# Mycobacterium tuberculosis fba (Fructose-bisphosphate aldolase) [P9WQA3]

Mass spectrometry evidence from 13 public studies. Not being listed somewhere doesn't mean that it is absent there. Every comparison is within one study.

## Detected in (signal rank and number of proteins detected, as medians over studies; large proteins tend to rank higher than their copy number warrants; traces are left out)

- cultured cells	no. 120 of 2000 (11 studies, middle half 75 to 190)

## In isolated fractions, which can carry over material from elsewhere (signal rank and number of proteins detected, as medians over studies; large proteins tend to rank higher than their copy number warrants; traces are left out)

- cultured cells, culture medium	no. 100 of 760 (2 studies, 17 to 190)
- cultured cells, inner membrane domain	no. 140 of 570 (1 study)